## SCO1374, Secreted protein, Streptomyces coelicolor

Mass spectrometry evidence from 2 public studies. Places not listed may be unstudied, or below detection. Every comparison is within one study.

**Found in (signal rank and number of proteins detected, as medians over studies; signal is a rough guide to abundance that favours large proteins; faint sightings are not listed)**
- cultured cells  #1500 of 2100 (1 study)

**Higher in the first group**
- Streptomyces coelicolor colonies grown on SFM agar | strain 2H1I vs wild type | 1.5x (n=3)
- Streptomyces coelicolor colonies grown on SFM agar | strain 9H1A vs wild type | 2.2x (n=3)